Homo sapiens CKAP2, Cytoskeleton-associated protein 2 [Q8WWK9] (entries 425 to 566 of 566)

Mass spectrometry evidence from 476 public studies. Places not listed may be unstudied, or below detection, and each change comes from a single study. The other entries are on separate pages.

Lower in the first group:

  NP-40-insoluble fraction of human IMR90 lung fibroblasts | replicative senescent vs proliferative, both ATP-supplemented | 3.3-fold (n=4)
  NP-40-soluble fraction of human IMR90 lung fibroblasts | replicative senescent vs proliferative | 1.6-fold (n=4)
  total lysate of human IMR90 lung fibroblasts | replicative senescent vs proliferative | 2.3-fold (n=4)
  proliferative early-passage human IMR90 lung fibroblasts | Inflachromene (5 days) vs untreated | quantified only in untreated (n=3)
  proliferative early-passage human IMR90 lung fibroblasts | serum starvation (0.01% FBS, 1 day) vs complete medium | 7.5-fold (n=3)
  proliferative early-passage human IMR90 lung fibroblasts | hydrogen peroxide (2 h, lysed 24 h later) vs untreated | 2.7-fold (n=3)
  human IMR90 lung fibroblasts | replicative senescence vs proliferative cells | 2.4-fold (n=4)
  human hiPSC-derived Ngn2-induced neurons vs human hiPSCs | Ngn2-induced neurons (18 days) vs hiPSCs | 4.4-fold (n=2)
  H9 human embryonic stem cells differentiating into induced neurons by NGN2 induction | day 8 vs day 0 of neuronal differentiation | 1.5-fold (n=2)
  H9 human embryonic stem cells differentiating into induced neurons by NGN2 induction | day 10 vs day 0 of neuronal differentiation | 2-fold (n=2)
  H9 human embryonic stem cells differentiating into induced neurons by NGN2 induction | day 12 vs day 0 of neuronal differentiation | 1.4-fold (n=2)
  human iPSC-derived NGN2-induced glial-free excitatory neurons (igNeurons) differentiated from iPSCs | 9 days of differentiation vs undifferentiated iPSCs | quantified only in iPSC day 0 (n=3)
  human iPSC-derived NGN2-induced glial-free excitatory neurons (igNeurons) differentiated from iPSCs | day 40 neurons vs undifferentiated iPSCs | quantified only in iPSC day 0 (n=3)
  human iPSC-derived cells carrying doxycycline-inducible NGN2, cultured feeder-free | day 7 of neuronal induction vs undifferentiated iPSCs | quantified only in iPSC (n=3)
  human iPSC-derived cells carrying doxycycline-inducible NGN2, cultured feeder-free | day 14 of neuronal induction vs undifferentiated iPSCs | 4.9-fold (n=3)
  human iPSC-derived cardiomyocytes | day 60 vs day 5 of maturation, wild type | 8-fold (n=3)
  human iPSC-derived cardiomyocytes | day 60 vs day 5 of maturation, cTnC D65A mutant | 2.2-fold (n=3)
  human iPSC-derived endothelial cells vs human induced pluripotent stem cells | iPSC-derived endothelial cells (day 21) vs undifferentiated iPSCs | 7.3-fold (n=3)
  human induced pluripotent stem cells differentiated into keratinocytes in culture | day 17 of differentiation vs day 0 | 6.5-fold (n=5)
  human KOLF2.1J iPSCs differentiated into neurons in culture | day 7 of neuronal differentiation vs undifferentiated iPSCs | 4.1-fold (n=5)
  human KOLF2.1J iPSCs differentiated into neurons in culture | day 10 of neuronal differentiation vs undifferentiated iPSCs | 4-fold (n=5)
  human KOLF2.1J iPSCs differentiated into neurons in culture | day 14 of neuronal differentiation vs undifferentiated iPSCs | 3.3-fold (n=5)
  human KOLF2.1J iPSCs differentiated into neurons in culture | day 21 of neuronal differentiation vs undifferentiated iPSCs | 2.6-fold (n=5)
  human KOLF2.1J iPSCs differentiated into neurons in culture | day 28 of neuronal differentiation vs undifferentiated iPSCs | 5.7-fold (n=5)
  human NGN3-inducible iPSC-derived neurons (NGN3m line) differentiated in culture | day 5 vs day 0 of doxycycline-induced NGN3 differentiation | quantified only in Day 0 (n=3)
  human NGN3-inducible iPSC-derived neurons (NGN3m line) differentiated in culture | day 5 vs day 3 of doxycycline-induced NGN3 differentiation | quantified only in Day 3 (n=3)
  human Ff-I01 iPSCs differentiated into hepatocyte-like cells in 2D culture | day 4 of differentiation vs day 0 iPSCs | 2-fold (n=2)
  human Ff-I01 iPSCs differentiated into hepatocyte-like cells in 2D culture | day 7 of differentiation vs day 0 iPSCs | 1.9-fold (n=3)
  human Ff-I01 iPSCs differentiated into hepatocyte-like cells in 2D culture | day 11 of differentiation vs day 0 iPSCs | 2.6-fold (n=3)
  human Ff-I01 iPSCs differentiated into hepatocyte-like cells in 2D culture | day 13 of differentiation vs day 0 iPSCs | 3.7-fold (n=3); this study has 2 more such comparisons
  human K029A melanoma cells | pitavastatin (24 h) vs DMSO, in BRAF-inhibitor resistant cells | 1.8-fold (n=3)
  human K562 cells with SNORD127 gene inactivated | PMA vs untreated, in SNORD127-inactivated cells | 2.4-fold (n=3)
  human K562 cells with SNORD98 gene inactivated | PMA vs untreated, in SNORD98-inactivated cells | 1.7-fold (n=4)
  human K562 cells with SNORD91A gene inactivated | PMA vs untreated, in SNORD91A-inactivated cells | 2.4-fold (n=4)
  human K562 chronic myeloid leukemia cells and their imatinib-resistant derivative ImR | imatinib vs untreated in K562 | 1.3-fold (n=4)
  immortalized human KM155C25 skeletal muscle satellite cells | differentiation day 1 (24 h) vs proliferating myoblasts (day -1) | 1.9-fold (n=3)
  immortalized human KM155C25 skeletal muscle satellite cells | differentiation day 2 (48 h) vs proliferating myoblasts (day -1) | 2.7-fold (n=3)
  immortalized human KM155C25 skeletal muscle satellite cells | differentiation day 3 (72 h) vs proliferating myoblasts (day -1) | 2.8-fold (n=3)
  immortalized human KM155C25 skeletal muscle satellite cells | differentiation day 4 (96 h) vs proliferating myoblasts (day -1) | 2.9-fold (n=3)
  human LNCaP cells | compound T (48 h) vs DMSO | 1.8-fold (n=3)
  IL-2 expanded human MAIT cells isolated from blood and cultured | stimulation (anti-CD3/CD28, IL-12, IL-18, 18 h) vs IL-2 only | 1.5-fold (n=4)
  human MCF10A cells | TGF-β1 (10 days) vs untreated | 1.3-fold (n=2)
  human MCF-7 breast cancer cells FACS-sorted from 3D spheroids | co-culture with neural progenitor cells vs spheroids alone | 1.5-fold (n=4)
  human MCF7 breast cancer cells | long-term estrogen deprivation vs parental regular medium | 1.5-fold (n=3)
  human MDA-MB-231 breast cancer cells | palbociclib (7 days) vs DMSO, in serum-containing medium | 2.8-fold (n=2)
  human MDA-MB-231 breast cancer cells | palbociclib (7 days) vs DMSO, serum-free medium for the last 24 h | 3.2-fold (n=3)
  Mel-167 circulating melanoma tumor cell line with doxycycline-inducible CTTN shRNA | doxycycline-induced CTTN knockdown vs uninduced | 2.8-fold (n=3)
  human MM.1S multiple myeloma cells | palbociclib (24 h) vs DMSO | 2.5-fold (n=2)
  human MM.1S multiple myeloma cells | YKL-06-102 (24 h) vs DMSO | 2.1-fold (n=2)
  human MM1.S multiple myeloma cells | dexamethasone vs solvent control | 1.6-fold (n=4)
  human MM.1S multiple myeloma cells | E14 (1 µM, 18 h) vs DMSO | 1.9-fold (n=4)
  human MO3.13 oligodendroglial cell line | PMA (96 h) vs untreated | 1.6-fold (n=3)
  human MOLM-14 acute myeloid leukemia cells | 100 nM crenolanib vs DMSO control | 2-fold (n=3)
  human MOLM-14 acute myeloid leukemia cells | crenolanib plus HPI-1 combination vs DMSO control | 2-fold (n=3)
  human NB1 neuroblastoma cells | ALKAL2 with lorlatinib vs ALKAL2 alone, 24 h | 1.8-fold (n=2)
  human NCI-H1944 lung adenocarcinoma cells | IFN-γ (48 h) vs no IFN-γ, both with PTP4A1 siRNA | 1.4-fold (n=3)
  human OMM2.5 uveal melanoma cells expressing Cas9 with a doxycycline-inducible CDS2 sgRNA | doxycycline-induced CDS2 knockout vs DMSO vehicle | 3.3-fold (n=3)
  human PANC-1 pancreatic cancer cells | RMC-7977 (24 h) vs DMSO | 2.2-fold (n=3)
  human PANC-1 pancreatic cancer cells | RMC-7977 (168 h) vs DMSO | 2.1-fold (n=3)
  human pancreatic ductal adenocarcinoma cells | sotorasib (3 days) vs DMSO | 1.6-fold (n=3)
  human pancreatic ductal adenocarcinoma cells | sotorasib (5 days) vs DMSO | 1.8-fold (n=3)
  pancreatic cells differentiated in vitro from human embryonic stem cell line HUES8 | day 59 duct-like organoids vs day 13 pancreatic progenitors | 2.5-fold (n=3)
  human PC3 cells | compound T (48 h) vs DMSO | 2.9-fold (n=3)
  human PC-3 prostate cancer cells | β-boswellic acid (50 µM, 48 h) vs untreated | 2.5-fold (n=3)
  patient-derived organoids from metastatic prostate cancer (line B110L) | olaparib plus abiraterone vs olaparib alone (24 h) | 1.5-fold (n=2)
  human ReNcell neural stem cells differentiated into neurons | day 3 vs day 0 of neuronal induction, 2D culture | 10-fold (n=2)
  human ReNcell neural stem cells differentiated into neurons | day 8 vs day 0 of neuronal induction, 2D culture | 5.4-fold (n=2)
  human ReNcell neural stem cells differentiated into neurons | day 18 vs day 0 of neuronal induction, 2D culture | 2.9-fold (n=2)
  human ReNcell neural stem cells differentiated into neurons | day 3 vs day 0 of neuronal induction, 3D culture | 4.2-fold (n=2); this study has 2 more such comparisons
  human RPE1 cells arrested in G1 with palbociclib | palbociclib 6 days vs 2 days | 1.8-fold (n=3)
  human SH-SY5Y neuroblastoma cells | differentiation for 10 days vs undifferentiated, wild type | 19-fold (n=3)
  human SKBR3 cells | 10-fold excess cysteine vs complete medium (24 h) | 1.9-fold (n=3)
  human SW1222 colorectal cancer cells | hypoxia vs normoxia, both at pH 6.4 | 2.3-fold (n=3)
  human SW1222 colorectal cancer cells | acidic pH 6.4 vs pH 7.4, both in hypoxia | 2.7-fold (n=3)
  human U2OS osteosarcoma cells | Nutlin-3a (24 h) vs DMSO, in parental cells | 2-fold (n=10)
  human U2OS osteosarcoma cells | Nutlin-3a (24 h) vs DMSO, in RFX7 knock-out cells | 4.9-fold (n=10)
  human VL-17A cells (HepG2 derivative overexpressing alcohol dehydrogenase and CYP2E1) | 100 mM ethanol for 48 h vs untreated | 1.8-fold (n=5)
  human WaGa Merkel cell carcinoma cells | TA shRNA knockdown vs no knockdown, both with doxycycline for 9 days | quantified only in control (n=3)
  human WERI-RB1 retinoblastoma cells | etoposide-resistant WERI-ETOR vs parental WERI-RB1 | 1.7-fold (n=5)
  human WI-38 fibroblast cells | aging vs control | 4.3-fold

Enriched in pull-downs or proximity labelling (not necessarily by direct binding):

  streptavidin pull-downs of biotinylated proteins from cultured human epithelial cells expressing BioID2 constructs | BioID2-CRBN pull-down vs control | 5.3-fold (n=5)
  lncRNA RAP-MS pull-downs from human foreskin fibroblasts lytically infected with HCMV Toledo | RNA1.2 sense probe vs antisense probe | quantified only in RNA1.2 sense (n=2)
  anti-HA pull-downs from human HEK293 cells | P44L HA-N-MYC pull-down vs control pull-down | quantified only in P44L N-MYC (n=2)
  proximity-labelled proteins in human Flp-In T-REx 293 UPF3B knockout cells | TurboID-UPF3B wild type vs TurboID control | 6.1-fold (n=3)
  streptavidin pull-downs of biotinylated proteins from human HEK293 Flp-In T-REx cells expressing FLAG-TurboID constructs | RNPS1 RRM-TurboID vs NLS-TurboID control | 2.1-fold (n=4)
  streptavidin pull-downs of biotinylated proteins from human Flp-In T-REx HEK293 cells | TurboID-SCAPER pull-down vs untagged cells, both with combretastatin A4 | 2.2-fold (n=2)
  anti-FLAG pull-downs from human HEK293T cells | FLAG-SCRIB pull-down vs control pull-down | 12-fold (n=9)
  human 293T cells expressing APEX2 alone or APEX2-tagged ER exit site components | APEX2-SEC12 vs APEX2 alone, in parental cells | 2.2-fold (n=4)
  human 293T cells expressing APEX2 alone or APEX2-tagged ER exit site components | APEX2-SEC23B vs APEX2 alone, in parental cells | 2.9-fold (n=4)
  human 293T cells expressing APEX2 alone or APEX2-tagged ER exit site components | APEX2-SEC24A vs APEX2 alone, in parental cells | 2.2-fold (n=4)
  human 293T cells expressing APEX2 alone or APEX2-tagged ER exit site components | APEX2-SEC31A vs APEX2 alone, in parental cells | 2.7-fold (n=4)
  streptavidin pull-downs of biotinylated proteins from human HEK293T cells | APEX2-HspB2 with equimolar HspB3 vs APEX2-NLS control | 2.4-fold (n=2)
  streptavidin pull-downs of biotinylated proteins from human HEK293T cells expressing BioID-Myc constructs | BioID-Myc-EYA4 pull-down vs BioID-Myc alone | 3.9-fold (n=4)
  streptavidin-bead pull-downs from human HEK293T cell lysate | nucleosome pull-down vs empty beads | 13-fold (n=3)
  streptavidin-bead pull-downs from human HEK293T cell lysate | chromatosome (unmodified H1.2) pull-down vs empty beads | 10-fold (n=3)
  streptavidin pull-downs of biotinylated AviTag-ubiquitin from human HEK293T cells co-expressing HA-BirA fusions | BirA-TRIM2 wild type vs BirA alone, both with proteasome inhibitor | 2.3-fold (n=4)
  streptavidin pull-downs of biotinylated proteins from human HEK293T cells | split TurboID tau repeat domain proximity labeling vs mock transfection | quantified only in split TurboID TauRD (n=6)
  anti-HA pull-downs from human HepG2-NTCP cells transfected with empty vector or HA-tagged hepatitis B virus core protein | HBc-HA pull-down vs empty vector control pull-down | quantified only in HBc-HA (n=3)
  streptavidin pull-downs of biotinylated proteins from human RKO cells expressing TurboID-TRIM52 vs streptavidin pull-downs of biotinylated proteins from human RKO cells expressing TurboID-EGFP | TurboID-TRIM52 pull-down vs TurboID-EGFP pull-down, both untreated | 8.3-fold (n=3)
  streptavidin pull-downs of biotinylated proteins from human RPE1 cells stably expressing mCherry-p62 | miniTurbo-mCherry-p62 proximity labelling vs mCherry-p62 without miniTurbo | 2.2-fold (n=4)

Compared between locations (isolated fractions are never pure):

  Homo sapiens | cancer-associated fibroblasts vs cancer cell lines | 2.3-fold lower (n=3)
  Homo sapiens cultured cells | nucleus vs cytoplasm in mock-infected cells | 18-fold higher (n=4)
  Homo sapiens | fibroblasts vs iPSCs | 3.1-fold lower (n=3)
  Homo sapiens | foreskin fibroblasts vs H9 embryonic stem cells | 1.5-fold lower (n=3)
  Homo sapiens | foreskin fibroblasts vs HS980 embryonic stem cells | 1.4-fold lower (n=3)
  Homo sapiens | immortalized HCMEC/D3 cells vs primary HBMVEC | 3.1-fold higher (n=3)
  Homo sapiens | HepG2 cells vs PH5CH hepatocytes | 6.2-fold lower (n=3)
  Homo sapiens | HLE cells vs PH5CH hepatocytes | 4.6-fold lower (n=3)
  Homo sapiens | HUVECs vs iPSCs | quantified only in iPSC (n=3)
  human neural stem cells | nucleus vs whole cell input | 2.1-fold higher (n=4)
  human neural stem cells | nucleus vs cytosol | 3.4-fold higher (n=4)
  Homo sapiens | PC3 vs 22RV1 cells, both vehicle controls in full medium | 2.8-fold lower (n=2)
  Homo sapiens | RKO cells vs iPSCs | 1.3-fold higher (n=3)
  Homo sapiens | skull vs vertebra | 1.8-fold higher (n=15)

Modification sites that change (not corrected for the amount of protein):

  K187 acetylation (Q8WWK9): human JJN3 multiple myeloma cells | KANSL2 knockout vs wild type | 1.8-fold lower (n=4)
  K23 acetylation (Q8WWK9): human JJN3 multiple myeloma cells | KANSL2 knockout vs wild type | 1.4-fold lower (n=4)
  S298 phosphorylation (Q8WWK9): human PANC-1 pancreatic carcinoma cells | vvDD-IL2 vaccinia virus infection vs mock | 1.8-fold lower (n=4)
  S364 phosphorylation (Q8WWK9): human PANC-1 pancreatic carcinoma cells | vvDD-IL2 vaccinia virus infection vs mock | 1.7-fold lower (n=4)
  S534 phosphorylation (Q8WWK9): human OVCAR-8 ovarian cancer cells | brigatinib (2.5 µM, 24 h) vs untreated | 1.4-fold lower (n=3)
  S534 phosphorylation (Q8WWK9): human SW-480 colorectal adenocarcinoma cells | LB-100 (4 µM, 12 h) vs untreated | 2.7-fold higher (n=4)
  S602 phosphorylation (Q8WWK9): human ML-1 cells | 10% serum (10 min) vs untreated | 3.3-fold lower (n=4)
  S602 phosphorylation (Q8WWK9): human PANC-1 pancreatic carcinoma cells | vvDD-IL2 vaccinia virus infection vs mock | 1.4-fold lower (n=4)
  S614 phosphorylation (Q8WWK9): human BL-2 Burkitt lymphoma cells | 30 min anti-IgM stimulation vs unstimulated, both with DMSO solvent | 2.5-fold lower (n=2)
  S614 phosphorylation (Q8WWK9): human PANC-1 pancreatic carcinoma cells | vvDD-IL2 vaccinia virus infection vs mock | 1.4-fold lower (n=4)
  S614 phosphorylation (Q8WWK9): human U251 glioblastoma cells | 10 µM ALGERNON (72 h) vs untreated | 1.9-fold higher (n=4)
  T127 phosphorylation (Q8WWK9): human DLD-1 cells | 10% serum (10 min) vs untreated | 2.4-fold lower (n=4)
  T211 phosphorylation (Q8WWK9): human BL-2 Burkitt lymphoma cells | 30 min anti-IgM stimulation vs unstimulated, both with DMSO solvent | 1.9-fold higher (n=2)
  T538 phosphorylation (Q8WWK9): human pancreatic ductal adenocarcinoma cells | copanlisib plus subasumstat (24 h) vs vehicle control (24 h) | 2.9-fold lower (n=3)
  T579 phosphorylation (Q8WWK9): human DLD-1 cells | 10% serum (10 min) vs untreated | 3.6-fold lower (n=4)
  T579 phosphorylation (Q8WWK9): human pancreatic ductal adenocarcinoma cells | copanlisib (24 h) vs vehicle control (24 h) | 2-fold lower (n=3)
  T579 phosphorylation (Q8WWK9): human pancreatic ductal adenocarcinoma cells | copanlisib plus subasumstat (24 h) vs vehicle control (24 h) | 1.8-fold lower (n=3)
  T579 phosphorylation (Q8WWK9): human SW-480 colorectal adenocarcinoma cells | LB-100 (4 µM, 12 h) vs untreated | 2.7-fold higher (n=4)
  T582 phosphorylation (Q8WWK9): human DLD-1 cells | 10% serum (10 min) vs untreated | 3.6-fold lower (n=4)
  T582 phosphorylation (Q8WWK9): human SW-480 colorectal adenocarcinoma cells | LB-100 (4 µM, 12 h) vs untreated | 2.3-fold higher (n=4)
  T584 phosphorylation (Q8WWK9): human BL-2 Burkitt lymphoma cells | 30 min anti-IgM stimulation vs unstimulated, both with DMSO solvent | 4.6-fold lower (n=2)
  T597 phosphorylation (Q8WWK9): human BL-2 Burkitt lymphoma cells | 30 min anti-IgM stimulation vs unstimulated, both with DMSO solvent | 1.9-fold lower (n=2)
  T597 phosphorylation (Q8WWK9): human PANC-1 pancreatic carcinoma cells | vvDD-IL2 vaccinia virus infection vs mock | 1.6-fold lower (n=4)
  T597 phosphorylation (Q8WWK9): human SW-480 colorectal adenocarcinoma cells | LB-100 (4 µM, 12 h) vs untreated | 3.9-fold higher (n=4)
  T683 phosphorylation (Q8WWK9): human RPE-1 retinal pigment epithelial cells | DYRK1A(WT)-SFB overexpression vs parental | 2.9-fold lower (n=4)
  T683 phosphorylation (Q8WWK9): human RPE-1 retinal pigment epithelial cells | kinase-dead DYRK1A(K188R)-SFB vs wild-type DYRK1A-SFB overexpression | 2.5-fold higher (n=4)
  Y599 phosphotyrosine (Q8WWK9): human TMD8 lymphoma cells expressing BTK | pirtobrutinib vs DMSO in wild-type BTK cells | 1.4-fold lower (n=2)
  Y599 phosphotyrosine (Q8WWK9): human TMD8 lymphoma cells expressing BTK | pirtobrutinib vs DMSO in BTK L528W cells | 1.4-fold lower (n=3)